V-type proton ATPase catalytic subunit A (LOC780589), Triticum aestivum

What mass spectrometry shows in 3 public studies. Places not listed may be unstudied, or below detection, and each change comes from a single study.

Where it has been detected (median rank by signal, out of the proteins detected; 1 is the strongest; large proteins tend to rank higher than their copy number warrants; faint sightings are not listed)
  root; no. 21 of 6100 (1 study)
  leaf; no. 790 of 4100 (1 study)
  wheat flour; no. 900 of 1900 (1 study)
  yeast bread (Triticum aestivum with Saccharomyces cerevisiae); no. 840 of 1400 (1 study)